Os05g0349500 (Os05g0349500 protein) in Oryza sativa

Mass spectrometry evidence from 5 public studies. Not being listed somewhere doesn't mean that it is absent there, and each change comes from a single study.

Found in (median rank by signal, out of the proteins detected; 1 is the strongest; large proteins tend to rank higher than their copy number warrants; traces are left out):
- cultured cells [no. 390 of 1900 (1 study)]
- leaf [no. 940 of 7500 (3 studies, 780 to 1400)]
- seedling [no. 850 of 4200 (1 study)]
- seed [no. 1300 of 6000 (1 study)]